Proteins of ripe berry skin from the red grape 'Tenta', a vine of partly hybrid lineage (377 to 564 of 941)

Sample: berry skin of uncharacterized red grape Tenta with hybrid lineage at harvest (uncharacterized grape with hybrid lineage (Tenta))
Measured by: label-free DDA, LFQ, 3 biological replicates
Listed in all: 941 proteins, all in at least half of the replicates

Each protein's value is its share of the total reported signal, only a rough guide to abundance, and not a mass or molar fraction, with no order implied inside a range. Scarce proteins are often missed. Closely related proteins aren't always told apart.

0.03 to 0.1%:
ARP1 (Auxin-repressed protein); CHS3 (Chalcone synthase); cpn21 (Chloroplast chaperonin 21); CYN (Cyanate hydratase); petA (Cytochrome f); PURA (Adenylosuccinate synthetase, chloroplastic); VITISV_001109 (glutathione transferase); VITISV_003070 (Uridine 5'-monophosphate synthase); VITISV_004513 (Coatomer subunit beta); VITISV_011364 (40S ribosomal protein S7); VITISV_011590 (Vesicle-fusing ATPase); VITISV_019335 (Kynurenine formamidase); VITISV_033286 (WIT1/2 N-terminal helical bundle domain-containing protein).
VITISV_038234 (Uncharacterized protein); VITISV_038955 (dihydropyrimidine dehydrogenase (NADP(+))); VITISV_040054 (Carboxypeptidase); VITISV_040452 (SKP1-like protein); VITISV_041523 (Triosephosphate isomerase, cytosolic); VIT_00s0125g00280 (Photosystem I reaction center subunit III); VIT_00s0211g00060 (oligopeptidase A); VIT_00s0225g00020 (Large ribosomal subunit protein uL15/eL18 domain-containing protein); VIT_00s0227g00110 (Glyoxylate/succinic semialdehyde reductase 1); VIT_00s0252g00070 (Eukaryotic translation initiation factor 3 subunit E); VIT_00s0260g00060 (Peptidylprolyl isomerase); VIT_00s0264g00030 (Aconitate hydratase); VIT_00s0531g00050 (Acetyl-CoA acetyltransferase, cytosolic 2).
VIT_00s0620g00020 (Hyaluronan/mRNA-binding protein domain-containing protein); VIT_00s0670g00010 (T-complex protein 1 subunit eta); VIT_01s0011g00540 (Band 7 domain-containing protein); VIT_01s0011g01900 (GST C-terminal domain-containing protein); VIT_01s0011g02000 (Carboxypeptidase); VIT_01s0011g03410 (Ubiquitin receptor RAD23); VIT_01s0011g06630 (Eukaryotic translation initiation factor 3 subunit I); VIT_01s0026g01340 (Glutathione S-transferase); VIT_01s0026g02410 (60S ribosomal protein L34); VIT_02s0012g02660 (PCI domain-containing protein); VIT_02s0025g00640 (Reticulon-like protein); VIT_02s0025g01410 (Long-chain-fatty-acid--CoA ligase); VIT_02s0025g01580 (UDP-glucose 4-epimerase).
VIT_02s0033g01330 (ACB domain-containing protein); VIT_03s0038g00800 (NADP-dependent oxidoreductase domain-containing protein); VIT_03s0038g02320 (L-ascorbate peroxidase); VIT_03s0038g02510 (glycerate dehydrogenase); VIT_03s0038g03120 (Isopropylmalate dehydrogenase-like domain-containing protein); VIT_03s0038g03430 (Expansin-like A2); VIT_03s0038g04040 (N-acyl-aliphatic-L-amino acid amidohydrolase); VIT_03s0038g04510 (AAA+ ATPase domain-containing protein); VIT_03s0063g00830 (Alpha/beta hydrolase fold-3 domain-containing protein); VIT_03s0063g02030 (4-hydroxy-3-methylbut-2-enyl diphosphate reductase); VIT_03s0088g00260 (Serine carboxypeptidase-like 18); VIT_03s0132g00200 (methylmalonate-semialdehyde dehydrogenase (CoA acylating)); VIT_04s0008g01410 (RanBD1 domain-containing protein).
VIT_04s0008g02320 (Coatomer subunit beta); VIT_04s0008g05000 (Cytochrome b-c1 complex subunit 7); VIT_04s0008g07320 (protein-serine/threonine phosphatase); VIT_04s0008g07400 (NAD(P)-binding domain-containing protein); VIT_04s0023g03170 (GDP-mannose 4,6-dehydratase); VIT_04s0023g03620 (26S proteasome non-ATPase regulatory subunit 4 homolog); VIT_05s0020g02540 (Dienelactone hydrolase domain-containing protein); VIT_05s0020g02770 (DUF3700 domain-containing protein); VIT_05s0020g02850 (Type II peroxiredoxin F); VIT_05s0020g04110 (Early light-induced protein 1, chloroplastic); VIT_05s0020g04590 (acylaminoacyl-peptidase); VIT_05s0049g01120 (Glutathione S-transferase); VIT_05s0051g00870 (Glutathione reductase).
VIT_05s0077g01540 (Bet v I/Major latex protein domain-containing protein); VIT_05s0077g01650 (Bet v I/Major latex protein domain-containing protein); VIT_05s0094g00870 (Large ribosomal subunit protein uL18 C-terminal eukaryotes domain-containing protein); VIT_06s0004g00360 (Large ribosomal subunit protein uL4 C-terminal domain-containing protein); VIT_06s0004g02890 (Protein disulfide-isomerase); VIT_06s0004g05180 (Ribulose bisphosphate carboxylase/oxygenase activase, chloroplastic); VIT_06s0004g07060 (E1 ubiquitin-activating enzyme); VIT_07s0005g00880 (fumarate hydratase); VIT_07s0005g04750 (Succinate dehydrogenase subunit 6, mitochondrial); VIT_07s0104g00410 (Dienelactone hydrolase domain-containing protein); VIT_07s0104g00600 (Elongation factor Tu); VIT_07s0141g00520 (Carboxypeptidase); VIT_08s0007g01980 (MPN domain-containing protein).
VIT_08s0007g02350 (NDR1/HIN1-like protein 1); VIT_08s0007g05370 (Strictosidine synthase conserved region domain-containing protein); VIT_08s0007g06390 (enoyl-[acyl-carrier-protein] reductase (NADH)); VIT_08s0007g07220 (Small ribosomal subunit protein uS7 domain-containing protein); VIT_08s0007g07530 (NADPH-dependent aldehyde reductase-like protein, chloroplastic); VIT_08s0040g03100 (glutathione transferase); VIT_08s0040g03150 (L-ascorbate peroxidase); VIT_08s0040g03200 (Large ribosomal subunit protein uL4 C-terminal domain-containing protein); VIT_08s0058g00820 (Uncharacterized protein); VIT_09s0002g00170 (AAA+ ATPase domain-containing protein); VIT_09s0002g01620 (Uncharacterized protein); VIT_09s0002g01760 (RNA helicase); VIT_10s0003g03130 (60S ribosomal protein L18a).
VIT_10s0003g05020 (Obg-like ATPase 1); VIT_10s0071g00840 (DUF6817 domain-containing protein); VIT_10s0116g01660 (Lactoylglutathione lyase); VIT_10s0116g01740 (F-ATPase gamma subunit); VIT_11s0037g00080 (40S ribosomal protein S12); VIT_11s0052g00670 (HP domain-containing protein); VIT_12s0028g01600 (AAA+ ATPase domain-containing protein); VIT_12s0035g00280 (Transmembrane 9 superfamily member); VIT_12s0035g01910 (SHSP domain-containing protein); VIT_12s0055g01110 (Chlorophyll a-b binding protein, chloroplastic); VIT_12s0059g01560 (protein disulfide-isomerase); VIT_12s0134g00430 (UspA domain-containing protein); VIT_12s0142g00610 (Citrate synthase).
VIT_13s0019g03350 (Sedoheptulose-1,7-bisphosphatase, chloroplastic); VIT_13s0019g04370 (phosphoglucomutase (alpha-D-glucose-1,6-bisphosphate-dependent)); VIT_13s0067g00550 (Clathrin light chain); VIT_13s0067g00710 (Nascent polypeptide-associated complex subunit alpha-like protein); VIT_13s0067g00900 (Phosphoinositide phospholipase C); VIT_13s0067g03810 (Cytochrome c oxidase subunit 6b-1); VIT_13s0073g00560 (DnaJ protein-like); VIT_13s0156g00120 (EF-hand domain-containing protein); VIT_14s0030g01620 (40S ribosomal protein S24); VIT_14s0060g00550 (ATP citrate synthase); VIT_14s0060g01290 (Calreticulin); VIT_14s0068g01030 (Cytochrome b-c1 complex subunit Rieske, mitochondrial); VIT_14s0171g00490 (Glucose-6-phosphate 1-dehydrogenase).
VIT_14s0219g00150 (Succinate dehydrogenase [ubiquinone] iron-sulfur subunit, mitochondrial); VIT_15s0021g02230 (T-complex protein 1 subunit alpha); VIT_15s0024g00040 (Chlorophyll a-b binding protein, chloroplastic); VIT_15s0024g00070 (Methylenetetrahydrofolate reductase); VIT_15s0045g00380 (Non-specific phospholipase C3); VIT_15s0048g00900 (Proteasome subunit beta); VIT_16s0013g00620 (peptide-methionine (S)-S-oxide reductase); VIT_16s0039g01860 (RRM domain-containing protein); VIT_16s0050g00850 (C2 domain-containing protein); VIT_16s0050g01490 (Uncharacterized protein); VIT_16s0098g01630 (Importin N-terminal domain-containing protein); VIT_17s0000g00400 (Mitochondrial phosphate carrier protein 3, mitochondrial); VIT_17s0000g01690 (argininosuccinate synthase).
VIT_17s0000g02860 (Tr-type G domain-containing protein); VIT_17s0000g03040 (T-complex protein 1 subunit delta); VIT_17s0000g03870 (Phosphatase PP2A regulatory subunit A/Splicing factor 3B subunit 1-like HEAT repeat domain-containing protein); VIT_17s0000g04660 (Agmatine deiminase); VIT_17s0000g08170 (T-complex protein 1 subunit gamma); VIT_17s0000g09870 (MI domain-containing protein); VIT_17s0000g10250 (26S proteasome regulatory subunit RPN7); VIT_17s0053g00620 (Nascent polypeptide-associated complex subunit beta); VIT_18s0001g00480 (CCT-beta); VIT_18s0001g02260 (Proteasome subunit beta); VIT_18s0001g10780 (Succinate dehydrogenase subunit 5, mitochondrial); VIT_18s0001g10820 (26S proteasome non-ATPase regulatory subunit 14-like); VIT_18s0041g01900 (Elongation factor 1-gamma).
VIT_19s0014g00550 (TOM1-like protein 1); VIT_19s0014g02840 (3-deoxy-manno-octulosonate cytidylyltransferase); VIT_19s0015g01400 (DNA damage-inducible protein 1).

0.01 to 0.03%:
Aox2 (Ubiquinol oxidase); VITISV_000603 (40S ribosomal protein S7); VITISV_016141 (Delta(24)-sterol reductase); VITISV_020300 (UDP-glucose 6-dehydrogenase); VITISV_037833 (Carbonic anhydrase); VITISV_043507 (STI1 domain-containing protein); VIT_00s0267g00030 (Membrane protein of ER body-like protein); VIT_01s0026g01640 (Band 7 domain-containing protein).
VIT_01s0127g00590 (protein-disulfide reductase); VIT_01s0150g00160 (Cytochrome b-c1 complex subunit Rieske, mitochondrial); VIT_02s0012g01250 (Mitochondrial carnitine/acylcarnitine carrier-like protein); VIT_02s0154g00080 (Monocopper oxidase-like protein SKU5); VIT_03s0017g01060 (Peptidylprolyl isomerase); VIT_03s0097g00590 (Mitochondrial import receptor subunit TOM40-1); VIT_04s0008g01530 (SHSP domain-containing protein); VIT_04s0008g03770 (Aspartate aminotransferase).
VIT_04s0023g00600 (Isopentenyl diphosphate isomerase II(IPI2)); VIT_05s0062g01180 (Importin N-terminal domain-containing protein); VIT_05s0077g01670 (Bet v I/Major latex protein domain-containing protein); VIT_06s0004g04930 (Oxysterol-binding protein-related protein 3C); VIT_06s0004g07970 (Expansin); VIT_06s0009g00850 (Strictosidine synthase conserved region domain-containing protein); VIT_06s0080g00980 (Secoisolariciresinol dehydrogenase); VIT_07s0005g03310 (Actin-depolymerizing factor).
VIT_07s0005g04440 (NAD-dependent epimerase/dehydratase domain-containing protein); VIT_07s0005g06290 (Cytochrome b5 heme-binding domain-containing protein); VIT_07s0031g01190 (MICOS complex subunit MIC60); VIT_07s0031g01970 (PCI domain-containing protein); VIT_07s0104g01080 (MPN domain-containing protein); VIT_08s0007g04400 (RNA helicase); VIT_08s0040g02420 (40S ribosomal protein S23); VIT_09s0002g00130 (Plasma membrane ATPase).
VIT_09s0002g01460 (30S ribosomal protein S3, chloroplastic); VIT_10s0003g01240 (14-3-3 domain-containing protein); VIT_11s0016g00290 (Pectinesterase); VIT_13s0064g01260 (DRT100-like protein); VIT_14s0068g01370 (Translocon-associated protein subunit beta); VIT_15s0048g00670 (Small ribosomal subunit protein uS15 N-terminal domain-containing protein); VIT_16s0050g00610 (60S ribosomal protein L36); VIT_19s0015g00700 (GOLD domain-containing protein).
VIT_19s0027g00780 (NADH dehydrogenase [ubiquinone] flavoprotein 1, mitochondrial); VIT_19s0085g00260 (Sulfurtransferase).